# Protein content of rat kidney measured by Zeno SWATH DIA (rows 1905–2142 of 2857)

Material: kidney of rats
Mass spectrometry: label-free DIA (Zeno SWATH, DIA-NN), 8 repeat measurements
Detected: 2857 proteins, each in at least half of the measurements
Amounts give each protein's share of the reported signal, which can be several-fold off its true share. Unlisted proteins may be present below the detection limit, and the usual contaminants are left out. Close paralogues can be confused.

| Gene | Description | Share (ppm) | Detected in |
| --- | --- | --- | --- |
| Creld2 | Protein disulfide isomerase Creld2 | 30 | 6/8 |
| Git1 | ARF GTPase-activating protein GIT1 | 30 | 8/8 |
| Mapre3 | Microtubule-associated protein RP/EB family member 3 | 30 | 8/8 |
| Itm2b | Integral membrane protein 2B | 30 | 8/8 |
| Pdcd4 | Programmed cell death protein 4 | 30 | 8/8 |
| Reep6 | Receptor expression-enhancing protein 6 | 30 | 8/8 |
| Nup54 | Nuclear pore complex protein Nup54 | 30 | 8/8 |
| Itpr2 | Inositol 1,4,5-trisphosphate-gated calcium channel ITPR2 | 30 | 8/8 |
| Ddx21 | Nucleolar RNA helicase 2 | 30 | 8/8 |
| Gmfg | Glia maturation factor gamma | 30 | 8/8 |
| Dnah7 | Dynein axonemal heavy chain 7 | 30 | 6/8 |
| Ppp1r9b | Neurabin-2 | 30 | 8/8 |
| Aldh1b1 | Aldehyde dehydrogenase X, mitochondrial | 30 | 8/8 |
| Elmo3 | Engulfment and cell motility protein 3 | 30 | 8/8 |
| Tfrc | Transferrin receptor protein 1 | 30 | 8/8 |
| A1cf | APOBEC1 complementation factor | 30 | 8/8 |
| Ctps2 | CTP synthase 2 | 30 | 8/8 |
| Sigirr | Single Ig IL-1-related receptor | 30 | 8/8 |
| P16391 | RT1 class I histocompatibility antigen, AA alpha chain | 30 | 8/8 |
| Araf | Serine/threonine-protein kinase A-Raf | 29 | 8/8 |
| Mrps26 | Small ribosomal subunit protein mS26 | 29 | 8/8 |
| Rcn2 | Reticulocalbin-2 | 29 | 8/8 |
| Nr3c1 | Glucocorticoid receptor | 29 | 8/8 |
| Slc1a1 | Excitatory amino acid transporter 3 | 29 | 8/8 |
| Dpyd | Dihydropyrimidine dehydrogenase [NADP(+)] | 29 | 8/8 |
| Babam2 | BRISC and BRCA1-A complex member 2 | 29 | 8/8 |
| Orc4 | Origin recognition complex subunit 4 | 29 | 8/8 |
| Sod3 | Extracellular superoxide dismutase [Cu-Zn] | 29 | 8/8 |
| Ppp4r1 | Serine/threonine-protein phosphatase 4 regulatory subunit 1 | 29 | 8/8 |
| Rock1 | Rho-associated protein kinase 1 | 29 | 8/8 |
| Zc3h15 | Zinc finger CCCH domain-containing protein 15 | 29 | 8/8 |
| Thtpa | Thiamine-triphosphatase | 29 | 8/8 |
| Rpa2 | Replication protein A 32 kDa subunit | 29 | 8/8 |
| Rab29 | Ras-related protein Rab-7L1 | 29 | 8/8 |
| Yipf3 | Protein YIPF3 | 29 | 8/8 |
| Ppp6c | Serine/threonine-protein phosphatase 6 catalytic subunit | 29 | 8/8 |
| Bles03 | UPF0696 protein C11orf68 homolog | 29 | 8/8 |
| Tiprl | TIP41-like protein | 29 | 8/8 |
| Acsl4 | Long-chain-fatty-acid--CoA ligase 4 | 29 | 8/8 |
| Clasp2 | CLIP-associating protein 2 | 29 | 8/8 |
| Fbxo7 | F-box only protein 7 | 29 | 8/8 |
| Fcgrt | IgG receptor FcRn large subunit p51 | 29 | 8/8 |
| Ifi30 | Gamma-interferon-inducible lysosomal thiol reductase | 29 | 7/8 |
| Mrpl16 | Large ribosomal subunit protein uL16m | 29 | 8/8 |
| Snx17 | Sorting nexin-17 | 29 | 8/8 |
| Smc3 | Structural maintenance of chromosomes protein 3 | 28 | 8/8 |
| Fcer1g | High affinity immunoglobulin epsilon receptor subunit gamma | 28 | 8/8 |
| Dnajc10 | DnaJ homolog subfamily C member 10 | 28 | 8/8 |
| Camk2d | Calcium/calmodulin-dependent protein kinase type II subunit delta | 28 | 8/8 |
| Ctbs | Di-N-acetylchitobiase | 28 | 8/8 |
| Nrdc | Nardilysin | 28 | 8/8 |
| Tubb2b | Tubulin beta-2B chain | 28 | 8/8 |
| Wdr5 | WD repeat-containing protein 5 | 28 | 8/8 |
| Mcts1 | Malignant T-cell-amplified sequence 1 | 28 | 8/8 |
| Edc4 | Enhancer of mRNA-decapping protein 4 | 28 | 8/8 |
| Bcar1 | Breast cancer anti-estrogen resistance protein 1 | 28 | 8/8 |
| Bax | Apoptosis regulator BAX | 28 | 8/8 |
| Src | Proto-oncogene tyrosine-protein kinase Src | 28 | 8/8 |
| Mrpl24 | Large ribosomal subunit protein uL24m | 28 | 8/8 |
| Necap2 | Adaptin ear-binding coat-associated protein 2 | 28 | 8/8 |
| Cxadr | Coxsackievirus and adenovirus receptor homolog | 28 | 8/8 |
| Lgals9 | Galectin-9 | 28 | 8/8 |
| Exoc2 | Exocyst complex component 2 | 28 | 8/8 |
| Nt5c3b | 7-methylguanosine phosphate-specific 5'-nucleotidase | 28 | 8/8 |
| Snap29 | Synaptosomal-associated protein 29 | 28 | 8/8 |
| Slc25a18 | Mitochondrial glutamate carrier 2 | 28 | 8/8 |
| Trappc13 | Trafficking protein particle complex subunit 13 | 28 | 8/8 |
| Cyp4f1 | Cytochrome P450 4F1 | 28 | 8/8 |
| Gbp2 | Guanylate-binding protein 2 | 28 | 8/8 |
| Stx17 | Syntaxin-17 | 28 | 8/8 |
| Mrpl42 | Large ribosomal subunit protein mL42 | 28 | 8/8 |
| Tubg1 | Tubulin gamma-1 chain | 28 | 8/8 |
| Ephb6 | Ephrin type-B receptor 6 | 28 | 4/8 |
| Dhrs7b | Dehydrogenase/reductase SDR family member 7B | 28 | 8/8 |
| Kif27 | Kinesin-like protein KIF27 | 28 | 8/8 |
| Ppp2r5b | Serine/threonine-protein phosphatase 2A 56 kDa regulatory subunit beta isoform | 27 | 8/8 |
| Golga4 | Golgin subfamily A member 4 | 27 | 8/8 |
| Gripap1 | GRIP1-associated protein 1 | 27 | 8/8 |
| Tes | Testin | 27 | 8/8 |
| Fhit | Bis(5'-adenosyl)-triphosphatase | 27 | 8/8 |
| Bag1 | BAG family molecular chaperone regulator 1 | 27 | 8/8 |
| Prkaa1 | 5'-AMP-activated protein kinase catalytic subunit alpha-1 | 27 | 8/8 |
| Acbd5 | Acyl-CoA-binding domain-containing protein 5 | 27 | 8/8 |
| Sec11a | Signal peptidase complex catalytic subunit SEC11A | 27 | 8/8 |
| Lgals2 | Galectin-2 | 27 | 8/8 |
| Pde12 | 2',5'-phosphodiesterase 12 | 27 | 8/8 |
| Gstm7 | Glutathione S-transferase Mu 7 | 27 | 8/8 |
| Ubl4a | Ubiquitin-like protein 4A | 27 | 8/8 |
| Elp1 | Elongator complex protein 1 | 27 | 8/8 |
| Tomm34 | Mitochondrial import receptor subunit TOM34 | 27 | 8/8 |
| Nptxr | Neuronal pentraxin receptor | 27 | 6/8 |
| Mrps7 | Small ribosomal subunit protein uS7m | 27 | 8/8 |
| Atp2a3 | Sarcoplasmic/endoplasmic reticulum calcium ATPase 3 | 27 | 5/8 |
| Snapin | SNARE-associated protein Snapin | 27 | 8/8 |
| Cyp2e1 | Cytochrome P450 2E1 | 27 | 8/8 |
| Hint3 | Adenosine 5'-monophosphoramidase HINT3 | 27 | 8/8 |
| Prkab1 | 5'-AMP-activated protein kinase subunit beta-1 | 27 | 8/8 |
| Rab4b | Ras-related protein Rab-4B | 27 | 8/8 |
| Gipc1 | PDZ domain-containing protein GIPC1 | 27 | 8/8 |
| Ssrp1 | FACT complex subunit SSRP1 | 27 | 8/8 |
| Isca1 | Iron-sulfur cluster assembly 1 homolog, mitochondrial | 27 | 8/8 |
| Fnbp1l | Formin-binding protein 1-like | 27 | 8/8 |
| Smarcd2 | SWI/SNF-related matrix-associated actin-dependent regulator of chromatin subfamily D member 2 | 27 | 8/8 |
| Mrpl23 | Large ribosomal subunit protein uL23m | 27 | 8/8 |
| Mtrf1l | Peptide chain release factor 1-like, mitochondrial | 26 | 8/8 |
| Prpf6 | Pre-mRNA-processing factor 6 | 26 | 8/8 |
| Igfbp4 | Insulin-like growth factor-binding protein 4 | 26 | 8/8 |
| Ppt1 | Palmitoyl-protein thioesterase 1 | 26 | 8/8 |
| Plbd2 | Putative phospholipase B-like 2 | 26 | 8/8 |
| Slc12a7 | Solute carrier family 12 member 7 | 26 | 8/8 |
| Stxbp5 | Syntaxin-binding protein 5 | 26 | 8/8 |
| Ftl1 | Ferritin light chain 1 | 26 | 8/8 |
| Efnb1 | Ephrin-B1 | 26 | 8/8 |
| Ublcp1 | Ubiquitin-like domain-containing CTD phosphatase 1 | 26 | 8/8 |
| P20759 | Ig gamma-1 chain C region | 26 | 8/8 |
| Atp1b3 | Sodium/potassium-transporting ATPase subunit beta-3 | 26 | 8/8 |
| Snf8 | Vacuolar-sorting protein SNF8 | 26 | 8/8 |
| Glrx | Glutaredoxin-1 | 26 | 8/8 |
| Slmap | Sarcolemmal membrane-associated protein | 26 | 8/8 |
| Dynlt1 | Dynein light chain Tctex-type 1 | 26 | 8/8 |
| Map1b | Microtubule-associated protein 1B | 26 | 8/8 |
| Aldh3b1 | Aldehyde dehydrogenase family 3 member B1 | 26 | 7/8 |
| Pabpn1l | Embryonic polyadenylate-binding protein 2 | 26 | 4/8 |
| Vwa1 | von Willebrand factor A domain-containing protein 1 | 26 | 8/8 |
| Epb41l5 | Band 4.1-like protein 5 | 26 | 8/8 |
| Tars2 | Threonine--tRNA ligase, mitochondrial | 26 | 8/8 |
| Zranb2 | Zinc finger Ran-binding domain-containing protein 2 | 25 | 8/8 |
| Srsf9 | Serine/arginine-rich splicing factor 9 | 25 | 8/8 |
| Shtn1 | Shootin-1 | 25 | 8/8 |
| Stim1 | Stromal interaction molecule 1 | 25 | 8/8 |
| Ppp1r2 | Protein phosphatase inhibitor 2 | 25 | 8/8 |
| Dbn1 | Drebrin | 25 | 8/8 |
| Bag5 | BAG family molecular chaperone regulator 5 | 25 | 8/8 |
| Golga5 | Golgin subfamily A member 5 | 25 | 8/8 |
| Abhd12 | Lysophosphatidylserine lipase ABHD12 | 25 | 8/8 |
| Nup88 | Nuclear pore complex protein Nup88 | 25 | 8/8 |
| Atg3 | Ubiquitin-like-conjugating enzyme ATG3 | 25 | 8/8 |
| Dcps | m7GpppX diphosphatase | 25 | 8/8 |
| Lss | Lanosterol synthase | 25 | 7/8 |
| Gmppa | Mannose-1-phosphate guanylyltransferase regulatory subunit alpha | 25 | 8/8 |
| Cyth2 | Cytohesin-2 | 25 | 8/8 |
| Atp6v1c2 | V-type proton ATPase subunit C 2 | 25 | 8/8 |
| Ndufaf7 | Protein arginine methyltransferase NDUFAF7, mitochondrial | 25 | 8/8 |
| Sfr1 | Swi5-dependent recombination DNA repair protein 1 homolog | 25 | 8/8 |
| Tor1aip2 | Torsin-1A-interacting protein 2 | 25 | 8/8 |
| Mapre2 | Microtubule-associated protein RP/EB family member 2 | 25 | 8/8 |
| Lrrc57 | Leucine-rich repeat-containing protein 57 | 25 | 8/8 |
| Prkcz | Protein kinase C zeta type | 25 | 8/8 |
| Serpind1 | Heparin cofactor 2 | 24 | 7/8 |
| Tmem214 | Transmembrane protein 214 | 24 | 7/8 |
| Ptp4a2 | Protein tyrosine phosphatase type IVA 2 | 24 | 8/8 |
| Ubr4 | E3 ubiquitin-protein ligase UBR4 | 24 | 8/8 |
| Bloc1s1 | Biogenesis of lysosome-related organelles complex 1 subunit 1 | 24 | 8/8 |
| Grin1 | Glutamate receptor ionotropic, NMDA 1 | 24 | 8/8 |
| H2aj | Histone H2A.J | 24 | 8/8 |
| P33monox | Putative monooxygenase p33MONOX | 24 | 8/8 |
| Prune1 | Exopolyphosphatase PRUNE1 | 24 | 8/8 |
| Chd5 | Chromodomain-helicase-DNA-binding protein 5 | 24 | 8/8 |
| Gosr2 | Golgi SNAP receptor complex member 2 | 24 | 7/8 |
| Pals1 | Protein PALS1 | 24 | 8/8 |
| Acsl5 | Long-chain-fatty-acid--CoA ligase 5 | 24 | 5/8 |
| Aldh5a1 | Succinate-semialdehyde dehydrogenase, mitochondrial | 24 | 8/8 |
| Poglut3 | Protein O-glucosyltransferase 3 | 24 | 8/8 |
| P20762 | Ig gamma-2C chain C region | 24 | 8/8 |
| Vps50 | Syndetin | 24 | 7/8 |
| Ric8a | Chaperone Ric-8A | 24 | 8/8 |
| Myo5a | Unconventional myosin-Va | 24 | 8/8 |
| Spp2 | Secreted phosphoprotein 24 | 24 | 8/8 |
| Sf3a2 | Splicing factor 3A subunit 2 | 24 | 8/8 |
| Babam1 | BRISC and BRCA1-A complex member 1 | 24 | 8/8 |
| Inpp5j | Phosphatidylinositol 4,5-bisphosphate 5-phosphatase A | 24 | 7/8 |
| Mrpl3 | Large ribosomal subunit protein uL3m | 24 | 8/8 |
| Glmp | Glycosylated lysosomal membrane protein | 24 | 8/8 |
| Smndc1 | Survival of motor neuron-related-splicing factor 30 | 24 | 8/8 |
| Gabarapl2 | Gamma-aminobutyric acid receptor-associated protein-like 2 | 23 | 8/8 |
| Itsn1 | Intersectin-1 | 23 | 8/8 |
| Mrpl22 | Large ribosomal subunit protein uL22m | 23 | 8/8 |
| Dynll2 | Dynein light chain 2, cytoplasmic | 23 | 8/8 |
| Gsk3b | Glycogen synthase kinase-3 beta | 23 | 8/8 |
| Rai14 | Ankycorbin | 23 | 8/8 |
| P81828 | Urinary protein 2 | 23 | 7/8 |
| Ncbp1 | Nuclear cap-binding protein subunit 1 | 23 | 8/8 |
| Pelo | Protein pelota homolog | 23 | 8/8 |
| Phactr1 | Phosphatase and actin regulator 1 | 23 | 8/8 |
| Unc45a | Protein unc-45 homolog A | 23 | 8/8 |
| Emd | Emerin | 23 | 8/8 |
| Pik3c3 | Phosphatidylinositol 3-kinase catalytic subunit type 3 | 23 | 8/8 |
| Tgfbr3 | Transforming growth factor beta receptor type 3 | 23 | 7/8 |
| Psmb10 | Proteasome subunit beta type-10 | 23 | 8/8 |
| Ube2d2 | Ubiquitin-conjugating enzyme E2 D2 | 23 | 6/8 |
| Kank2 | KN motif and ankyrin repeat domain-containing protein 2 | 23 | 8/8 |
| Vps28 | Vacuolar protein sorting-associated protein 28 homolog | 23 | 8/8 |
| Pdcl3 | Phosducin-like protein 3 | 23 | 8/8 |
| Abcf3 | ATP-binding cassette sub-family F member 3 | 23 | 8/8 |
| Arhgap35 | Rho GTPase-activating protein 35 | 23 | 8/8 |
| Lpcat3 | Lysophospholipid acyltransferase 5 | 23 | 8/8 |
| Ccdc91 | Coiled-coil domain-containing protein 91 | 23 | 8/8 |
| Pbxip1 | Pre-B-cell leukemia transcription factor-interacting protein 1 | 23 | 8/8 |
| Glrx2 | Glutaredoxin-2, mitochondrial | 23 | 6/8 |
| Naa25 | N-alpha-acetyltransferase 25, NatB auxiliary subunit | 23 | 8/8 |
| Commd5 | COMM domain-containing protein 5 | 23 | 8/8 |
| Ptma | Prothymosin alpha | 23 | 8/8 |
| Scamp5 | Secretory carrier-associated membrane protein 5 | 23 | 8/8 |
| Pip4k2a | Phosphatidylinositol 5-phosphate 4-kinase type-2 alpha | 23 | 8/8 |
| Ugt1a7 | UDP-glucuronosyltransferase 1A7 | 23 | 8/8 |
| Marcks | Myristoylated alanine-rich C-kinase substrate | 23 | 8/8 |
| Lnpep | Leucyl-cystinyl aminopeptidase | 22 | 8/8 |
| Chtop | Chromatin target of PRMT1 protein | 22 | 8/8 |
| Dars2 | Aspartate--tRNA ligase, mitochondrial | 22 | 8/8 |
| Nup62 | Nuclear pore glycoprotein p62 | 22 | 8/8 |
| Nup50 | Nuclear pore complex protein Nup50 | 22 | 8/8 |
| Pir | Pirin | 22 | 8/8 |
| Coq5 | 2-methoxy-6-polyprenyl-1,4-benzoquinol methylase, mitochondrial | 22 | 8/8 |
| Mrrf | Ribosome-recycling factor, mitochondrial | 22 | 8/8 |
| Brcc3 | Lys-63-specific deubiquitinase BRCC36 | 22 | 8/8 |
| Mrc2 | C-type mannose receptor 2 | 22 | 8/8 |
| Rwdd1 | RWD domain-containing protein 1 | 22 | 8/8 |
| Crabp1 | Cellular retinoic acid-binding protein 1 | 22 | 8/8 |
| Dlgap3 | Disks large-associated protein 3 | 22 | 6/8 |
| Rhno1 | RAD9, HUS1, RAD1-interacting nuclear orphan protein 1 | 22 | 4/8 |
| Prp4k | Serine/threonine-protein kinase PRP4 homolog | 22 | 8/8 |
| Larp7 | La-related protein 7 | 22 | 8/8 |
| Rfc2 | Replication factor C subunit 2 | 22 | 6/8 |
| Dtnb | Dystrobrevin beta | 22 | 8/8 |
| Cyp51a1 | Lanosterol 14-alpha demethylase | 22 | 6/8 |
| Ptgds | Prostaglandin-H2 D-isomerase | 22 | 6/8 |
| Pdlim4 | PDZ and LIM domain protein 4 | 22 | 8/8 |
| Csnk1g3 | Casein kinase I isoform gamma-3 | 22 | 8/8 |
| Mrpl2 | Large ribosomal subunit protein uL2m | 22 | 8/8 |
| Nudt19 | Acyl-coenzyme A diphosphatase NUDT19 | 22 | 8/8 |
| Wnk1 | Serine/threonine-protein kinase WNK1 | 22 | 8/8 |
| Dnm1 | Dynamin-1 | 22 | 4/8 |
| Pla2g4a | Cytosolic phospholipase A2 | 22 | 8/8 |
| Sh3gl2 | Endophilin-A1 | 22 | 8/8 |
| Mrpl9 | Large ribosomal subunit protein bL9m | 21 | 8/8 |
| Kif2a | Kinesin-like protein KIF2A | 21 | 8/8 |
| Lrrc8d | Volume-regulated anion channel subunit LRRC8D | 21 | 8/8 |
| Rbm10 | RNA-binding protein 10 | 21 | 8/8 |